# Daphnia magna APZ42_021401, 2-amino-3-carboxymuconate-6-semialdehyde decarboxylase [A0A0P4XDP1]

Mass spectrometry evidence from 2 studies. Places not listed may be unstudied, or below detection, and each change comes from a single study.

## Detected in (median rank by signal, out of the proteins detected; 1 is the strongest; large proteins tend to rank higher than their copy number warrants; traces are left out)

- whole body [no. 1500 of 4400 (1 study)]
- whole organism [no. 1200 of 2300 (1 study)]
- gut [no. 2400 of 5000 (1 study)]